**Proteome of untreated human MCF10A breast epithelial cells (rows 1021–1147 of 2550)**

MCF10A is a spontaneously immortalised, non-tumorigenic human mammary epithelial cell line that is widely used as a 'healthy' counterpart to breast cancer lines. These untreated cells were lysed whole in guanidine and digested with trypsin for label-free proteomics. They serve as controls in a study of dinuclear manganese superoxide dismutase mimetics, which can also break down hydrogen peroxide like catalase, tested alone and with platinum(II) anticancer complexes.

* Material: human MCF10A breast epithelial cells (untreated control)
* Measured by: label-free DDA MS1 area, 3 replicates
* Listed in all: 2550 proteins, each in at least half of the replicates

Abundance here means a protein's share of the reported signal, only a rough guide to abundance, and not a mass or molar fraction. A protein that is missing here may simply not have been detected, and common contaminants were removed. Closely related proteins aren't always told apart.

{"symbol": "SBDS", "accession": "Q9Y3A5", "protein": "Ribosome maturation protein SBDS", "share (%)": 0.016}
{"symbol": "MCM7", "accession": "P33993", "protein": "DNA replication licensing factor MCM7", "share (%)": 0.016}
{"symbol": "HEBP2", "accession": "Q9Y5Z4", "protein": "Heme-binding protein 2", "share (%)": 0.016}
{"symbol": "EIF3B", "accession": "P55884", "protein": "Eukaryotic translation initiation factor 3 subunit B", "share (%)": 0.016}
{"symbol": "NTPCR", "accession": "Q9BSD7", "protein": "Cancer-related nucleoside-triphosphatase", "share (%)": 0.016}
{"symbol": "ACSL3", "accession": "O95573", "protein": "Fatty acid CoA ligase Acsl3", "share (%)": 0.016}
{"symbol": "COPS8", "accession": "Q99627", "protein": "COP9 signalosome complex subunit 8", "share (%)": 0.016}
{"symbol": "ATAD3A", "accession": "Q9NVI7", "protein": "ATPase family AAA domain-containing protein 3A", "share (%)": 0.016}
{"symbol": "DDX3X", "accession": "O00571", "protein": "ATP-dependent RNA helicase DDX3X", "share (%)": 0.016}
{"symbol": "CSNK2A1", "accession": "P68400", "protein": "Casein kinase II subunit alpha", "share (%)": 0.016}
{"symbol": "ARCN1", "accession": "P48444", "protein": "Coatomer subunit delta", "share (%)": 0.015}
{"symbol": "NDUFA10", "accession": "O95299", "protein": "NADH dehydrogenase [ubiquinone] 1 alpha subcomplex subunit 10, mitochondrial", "share (%)": 0.015}
{"symbol": "ALCAM", "accession": "Q13740", "protein": "CD166 antigen", "share (%)": 0.015}
{"symbol": "LIN7C", "accession": "Q9NUP9", "protein": "Protein lin-7 homolog C", "share (%)": 0.015}
{"symbol": "PSMD9", "accession": "O00233", "protein": "26S proteasome non-ATPase regulatory subunit 9", "share (%)": 0.015}
{"symbol": "TMED9", "accession": "Q9BVK6", "protein": "Transmembrane emp24 domain-containing protein 9", "share (%)": 0.015}
{"symbol": "GGH", "accession": "Q92820", "protein": "Gamma-glutamyl hydrolase", "share (%)": 0.015}
{"symbol": "FUBP3", "accession": "Q96I24", "protein": "Far upstream element-binding protein 3", "share (%)": 0.015}
{"symbol": "PRKAR2A", "accession": "P13861", "protein": "cAMP-dependent protein kinase type II-alpha regulatory subunit", "share (%)": 0.015}
{"symbol": "NDUFS5", "accession": "O43920", "protein": "NADH dehydrogenase [ubiquinone] iron-sulfur protein 5", "share (%)": 0.015}
{"symbol": "PRMT1", "accession": "Q99873", "protein": "Protein arginine N-methyltransferase 1", "share (%)": 0.015}
{"symbol": "TPM1", "accession": "P09493", "protein": "Tropomyosin alpha-1 chain", "share (%)": 0.015}
{"symbol": "PSMB7", "accession": "Q99436", "protein": "Proteasome subunit beta type-7", "share (%)": 0.015}
{"symbol": "SRP68", "accession": "Q9UHB9", "protein": "Signal recognition particle subunit SRP68", "share (%)": 0.015}
{"symbol": "TXNDC12", "accession": "O95881", "protein": "Thioredoxin domain-containing protein 12", "share (%)": 0.015}
{"symbol": "SSRP1", "accession": "Q08945", "protein": "FACT complex subunit SSRP1", "share (%)": 0.015}
{"symbol": "TRMT112", "accession": "Q9UI30", "protein": "Multifunctional methyltransferase subunit TRM112-like protein", "share (%)": 0.015}
{"symbol": "PURA", "accession": "Q00577", "protein": "Transcriptional activator protein Pur-alpha", "share (%)": 0.015}
{"symbol": "CLTCL1", "accession": "P53675", "protein": "Clathrin heavy chain 2", "share (%)": 0.015}
{"symbol": "ACTR1A", "accession": "P61163", "protein": "Alpha-centractin", "share (%)": 0.015}
{"symbol": "CORO1B", "accession": "Q9BR76", "protein": "Coronin-1B", "share (%)": 0.015}
{"symbol": "PPIF", "accession": "P30405", "protein": "Peptidyl-prolyl cis-trans isomerase F, mitochondrial", "share (%)": 0.015}
{"symbol": "MRPL43", "accession": "Q8N983", "protein": "Large ribosomal subunit protein mL43", "share (%)": 0.015}
{"symbol": "PFAS", "accession": "O15067", "protein": "Phosphoribosylformylglycinamidine synthase", "share (%)": 0.015}
{"symbol": "NDUFS2", "accession": "O75306", "protein": "NADH dehydrogenase [ubiquinone] iron-sulfur protein 2, mitochondrial", "share (%)": 0.015}
{"symbol": "UCHL3", "accession": "P15374", "protein": "Ubiquitin carboxyl-terminal hydrolase isozyme L3", "share (%)": 0.015}
{"symbol": "DBNL", "accession": "Q9UJU6", "protein": "Drebrin-like protein", "share (%)": 0.015}
{"symbol": "CPNE1", "accession": "Q99829", "protein": "Copine-1", "share (%)": 0.015}
{"symbol": "H2AC20", "accession": "Q16777", "protein": "Histone H2A type 2-C", "share (%)": 0.015}
{"symbol": "BAZ1B", "accession": "Q9UIG0", "protein": "Tyrosine-protein kinase BAZ1B", "share (%)": 0.015}
{"symbol": "CAT", "accession": "P04040", "protein": "Catalase", "share (%)": 0.015}
{"symbol": "LRRC47", "accession": "Q8N1G4", "protein": "Leucine-rich repeat-containing protein 47", "share (%)": 0.015}
{"symbol": "FDXR", "accession": "P22570", "protein": "NADPH:adrenodoxin oxidoreductase, mitochondrial", "share (%)": 0.015}
{"symbol": "SLC25A24", "accession": "Q6NUK1", "protein": "Mitochondrial adenyl nucleotide antiporter SLC25A24", "share (%)": 0.015}
{"symbol": "DNAJC3", "accession": "Q13217", "protein": "DnaJ homolog subfamily C member 3", "share (%)": 0.015}
{"symbol": "DERL1", "accession": "Q9BUN8", "protein": "Derlin-1", "share (%)": 0.015}
{"symbol": "UGGT1", "accession": "Q9NYU2", "protein": "UDP-glucose:glycoprotein glucosyltransferase 1", "share (%)": 0.015}
{"symbol": "GIPC1", "accession": "O14908", "protein": "PDZ domain-containing protein GIPC1", "share (%)": 0.015}
{"symbol": "PTGR1", "accession": "Q14914", "protein": "Prostaglandin reductase 1", "share (%)": 0.015}
{"symbol": "TPD52", "accession": "P55327", "protein": "Tumor protein D52", "share (%)": 0.015}
{"symbol": "PSMD7", "accession": "P51665", "protein": "26S proteasome non-ATPase regulatory subunit 7", "share (%)": 0.015}
{"symbol": "GNS", "accession": "P15586", "protein": "N-acetylglucosamine-6-sulfatase", "share (%)": 0.015}
{"symbol": "NUDC", "accession": "Q9Y266", "protein": "Nuclear migration protein nudC", "share (%)": 0.015}
{"symbol": "CHMP5", "accession": "Q9NZZ3", "protein": "Charged multivesicular body protein 5", "share (%)": 0.015}
{"symbol": "GLOD4", "accession": "Q9HC38", "protein": "Glyoxalase domain-containing protein 4", "share (%)": 0.015}
{"symbol": "PSME3", "accession": "P61289", "protein": "Proteasome activator complex subunit 3", "share (%)": 0.014}
{"symbol": "ILVBL", "accession": "A1L0T0", "protein": "2-hydroxyacyl-CoA lyase 2", "share (%)": 0.014}
{"symbol": "PACSIN2", "accession": "Q9UNF0", "protein": "Protein kinase C and casein kinase substrate in neurons protein 2", "share (%)": 0.014}
{"symbol": "LAMP2", "accession": "P13473", "protein": "Lysosome-associated membrane glycoprotein 2", "share (%)": 0.014}
{"symbol": "CYB5R1", "accession": "Q9UHQ9", "protein": "NADH-cytochrome b5 reductase 1", "share (%)": 0.014}
{"symbol": "ALDH1B1", "accession": "P30837", "protein": "Aldehyde dehydrogenase X, mitochondrial", "share (%)": 0.014}
{"symbol": "ENO3", "accession": "P13929", "protein": "Beta-enolase", "share (%)": 0.014}
{"symbol": "PSMB2", "accession": "P49721", "protein": "Proteasome subunit beta type-2", "share (%)": 0.014}
{"symbol": "UBR4", "accession": "Q5T4S7", "protein": "E3 ubiquitin-protein ligase UBR4", "share (%)": 0.014}
{"symbol": "ACOT9", "accession": "Q9Y305", "protein": "Acyl-coenzyme A thioesterase 9, mitochondrial", "share (%)": 0.014}
{"symbol": "CCDC124", "accession": "Q96CT7", "protein": "Coiled-coil domain-containing protein 124", "share (%)": 0.014}
{"symbol": "UBE2K", "accession": "P61086", "protein": "Ubiquitin-conjugating enzyme E2 K", "share (%)": 0.014}
{"symbol": "C3", "accession": "P01024", "protein": "Complement C3", "share (%)": 0.014}
{"symbol": "HK2", "accession": "P52789", "protein": "Hexokinase-2", "share (%)": 0.014}
{"symbol": "STX16", "accession": "O14662", "protein": "Syntaxin-16", "share (%)": 0.014}
{"symbol": "BLVRB", "accession": "P30043", "protein": "Flavin reductase (NADPH)", "share (%)": 0.014}
{"symbol": "GTPBP4", "accession": "Q9BZE4", "protein": "GTP-binding protein 4", "share (%)": 0.014}
{"symbol": "CTNNB1", "accession": "P35222", "protein": "Catenin beta-1", "share (%)": 0.014}
{"symbol": "BAIAP2L1", "accession": "Q9UHR4", "protein": "BAR/IMD domain-containing adapter protein 2-like 1", "share (%)": 0.014}
{"symbol": "PDLIM5", "accession": "Q96HC4", "protein": "PDZ and LIM domain protein 5", "share (%)": 0.014}
{"symbol": "PNP", "accession": "P00491", "protein": "Purine nucleoside phosphorylase", "share (%)": 0.014}
{"symbol": "GMFB", "accession": "P60983", "protein": "Glia maturation factor beta", "share (%)": 0.014}
{"symbol": "ENOPH1", "accession": "Q9UHY7", "protein": "Enolase-phosphatase E1", "share (%)": 0.014}
{"symbol": "SRSF6", "accession": "Q13247", "protein": "Serine/arginine-rich splicing factor 6", "share (%)": 0.014}
{"symbol": "TKFC", "accession": "Q3LXA3", "protein": "Triokinase/FMN cyclase", "share (%)": 0.014}
{"symbol": "GET3", "accession": "O43681", "protein": "ATPase GET3", "share (%)": 0.014}
{"symbol": "PSMC3", "accession": "P17980", "protein": "26S proteasome regulatory subunit 6A", "share (%)": 0.014}
{"symbol": "SUGT1", "accession": "Q9Y2Z0", "protein": "Protein SGT1 homolog", "share (%)": 0.014}
{"symbol": "CSDE1", "accession": "O75534", "protein": "Cold shock domain-containing protein E1", "share (%)": 0.014}
{"symbol": "COPE", "accession": "O14579", "protein": "Coatomer subunit epsilon", "share (%)": 0.014}
{"symbol": "AHSA1", "accession": "O95433", "protein": "Activator of 90 kDa heat shock protein ATPase homolog 1", "share (%)": 0.014}
{"symbol": "CHMP4A", "accession": "Q9BY43", "protein": "Charged multivesicular body protein 4a", "share (%)": 0.014}
{"symbol": "FEN1", "accession": "P39748", "protein": "Flap endonuclease 1", "share (%)": 0.014}
{"symbol": "PRAF2", "accession": "O60831", "protein": "PRA1 family protein 2", "share (%)": 0.014}
{"symbol": "MAPK1", "accession": "P28482", "protein": "Mitogen-activated protein kinase 1", "share (%)": 0.014}
{"symbol": "TMT1A", "accession": "Q9H8H3", "protein": "Thiol S-methyltransferase TMT1A", "share (%)": 0.014}
{"symbol": "PIP4K2C", "accession": "Q8TBX8", "protein": "Phosphatidylinositol 5-phosphate 4-kinase type-2 gamma", "share (%)": 0.014}
{"symbol": "EIF2A", "accession": "Q9BY44", "protein": "Eukaryotic translation initiation factor 2A", "share (%)": 0.014}
{"symbol": "MRPL53", "accession": "Q96EL3", "protein": "Large ribosomal subunit protein mL53", "share (%)": 0.014}
{"symbol": "COPB2", "accession": "P35606", "protein": "Coatomer subunit beta'", "share (%)": 0.014}
{"symbol": "UTP14A", "accession": "Q9BVJ6", "protein": "U3 small nucleolar RNA-associated protein 14 homolog A", "share (%)": 0.014}
{"symbol": "ADAR", "accession": "P55265", "protein": "Double-stranded RNA-specific adenosine deaminase", "share (%)": 0.014}
{"symbol": "BTF3L4", "accession": "Q96K17", "protein": "Transcription factor BTF3 homolog 4", "share (%)": 0.014}
{"symbol": "RNPS1", "accession": "Q15287", "protein": "RNA-binding protein with serine-rich domain 1", "share (%)": 0.014}
{"symbol": "PIN1", "accession": "Q13526", "protein": "Peptidyl-prolyl cis-trans isomerase NIMA-interacting 1", "share (%)": 0.014}
{"symbol": "PSMD3", "accession": "O43242", "protein": "26S proteasome non-ATPase regulatory subunit 3", "share (%)": 0.014}
{"symbol": "CSE1L", "accession": "P55060", "protein": "Exportin-2", "share (%)": 0.014}
{"symbol": "WRNIP1", "accession": "Q96S55", "protein": "ATPase WRNIP1", "share (%)": 0.014}
{"symbol": "MOV10", "accession": "Q9HCE1", "protein": "Helicase MOV-10", "share (%)": 0.014}
{"symbol": "QARS1", "accession": "P47897", "protein": "Glutamine--tRNA ligase", "share (%)": 0.014}
{"symbol": "SNRPC", "accession": "P09234", "protein": "U1 small nuclear ribonucleoprotein C", "share (%)": 0.014}
{"symbol": "MBNL1", "accession": "Q9NR56", "protein": "Muscleblind-like protein 1", "share (%)": 0.014}
{"symbol": "ATP6V1E1", "accession": "P36543", "protein": "V-type proton ATPase subunit E 1", "share (%)": 0.014}
{"symbol": "BOP1", "accession": "Q14137", "protein": "Ribosome biogenesis protein BOP1", "share (%)": 0.014}
{"symbol": "EFTUD2", "accession": "Q15029", "protein": "116 kDa U5 small nuclear ribonucleoprotein component", "share (%)": 0.014}
{"symbol": "RAB5C", "accession": "P51148", "protein": "Ras-related protein Rab-5C", "share (%)": 0.014}
{"symbol": "TBL2", "accession": "Q9Y4P3", "protein": "Transducin beta-like protein 2", "share (%)": 0.014}
{"symbol": "GPD1L", "accession": "Q8N335", "protein": "Glycerol-3-phosphate dehydrogenase 1-like protein", "share (%)": 0.014}
{"symbol": "SPCS2", "accession": "Q15005", "protein": "Signal peptidase complex subunit 2", "share (%)": 0.013}
{"symbol": "NDUFS8", "accession": "O00217", "protein": "NADH dehydrogenase [ubiquinone] iron-sulfur protein 8, mitochondrial", "share (%)": 0.013}
{"symbol": "SCAMP3", "accession": "O14828", "protein": "Secretory carrier-associated membrane protein 3", "share (%)": 0.013}
{"symbol": "TMX1", "accession": "Q9H3N1", "protein": "Thioredoxin-related transmembrane protein 1", "share (%)": 0.013}
{"symbol": "TPP1", "accession": "O14773", "protein": "Tripeptidyl-peptidase 1", "share (%)": 0.013}
{"symbol": "ARFGAP2", "accession": "Q8N6H7", "protein": "ADP-ribosylation factor GTPase-activating protein 2", "share (%)": 0.013}
{"symbol": "ADI1", "accession": "Q9BV57", "protein": "Acireductone dioxygenase", "share (%)": 0.013}
{"symbol": "WDR36", "accession": "Q8NI36", "protein": "WD repeat-containing protein 36", "share (%)": 0.013}
{"symbol": "AP3B1", "accession": "O00203", "protein": "AP-3 complex subunit beta-1", "share (%)": 0.013}
{"symbol": "MRPL17", "accession": "Q9NRX2", "protein": "Large ribosomal subunit protein bL17m", "share (%)": 0.013}
{"symbol": "NDUFA8", "accession": "P51970", "protein": "NADH dehydrogenase [ubiquinone] 1 alpha subcomplex subunit 8", "share (%)": 0.013}
{"symbol": "POR", "accession": "P16435", "protein": "NADPH--cytochrome P450 reductase", "share (%)": 0.013}
{"symbol": "S100A9", "accession": "P06702", "protein": "Protein S100-A9", "share (%)": 0.013}
{"symbol": "ATP1B1", "accession": "P05026", "protein": "Sodium/potassium-transporting ATPase subunit beta-1", "share (%)": 0.013}